Arabidopsis thaliana At2g37500 Arginine biosynthesis bifunctional protein ArgJ, chloroplastic

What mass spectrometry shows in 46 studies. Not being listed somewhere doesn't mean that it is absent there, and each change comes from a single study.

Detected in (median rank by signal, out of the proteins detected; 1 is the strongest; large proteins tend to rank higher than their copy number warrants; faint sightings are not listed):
embryo | rank 480 of 1900 (1 study)
leaf | rank 1100 of 3000 (9 studies, middle half 960 to 1700)
seed | rank 2200 of 7800 (1 study)
cell suspension culture | rank 1800 of 4800 (1 study)
root | rank 2200 of 6600 (5 studies, 1800 to 3900)
seedling | rank 1900 of 4700 (15 studies, middle half 1700 to 2200)
shoot | rank 1900 of 4400 (5 studies, 1500 to 2700)
cultured cells | rank 2000 of 5100 (2 studies, 1900 to 2200)
rosette | rank 1800 of 3100 (4 studies, 840 to 3900)
dry seed | rank 1800 of 2800 (1 study)
whole plant | rank 2400 of 4600 (5 studies, 1200 to 3800)
leaf epidermis | rank 2400 of 3700 (1 study)
leaf epidermis (Arabidopsis thaliana with Fusarium graminearum) | rank 2400 of 3600 (1 study)

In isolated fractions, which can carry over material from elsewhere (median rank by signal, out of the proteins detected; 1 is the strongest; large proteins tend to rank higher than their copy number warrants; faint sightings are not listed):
leaf apoplast, apoplastic fluid | rank 490 of 1800 (1 study)
leaf apoplast, apoplastic fluid (Arabidopsis thaliana with Albugo laibachii) | rank 550 of 2000 (1 study)
cell suspension culture, soluble fraction | rank 1500 of 6000 (1 study)

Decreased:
Arabidopsis thaliana plants | nitrogen starvation vs control with nitrogen, in atg7 knockout | 1.6x (n=4)
Arabidopsis thaliana plants | nitrogen starvation vs control with nitrogen, in atg8 nine-gene mutant | 1.6x (n=4)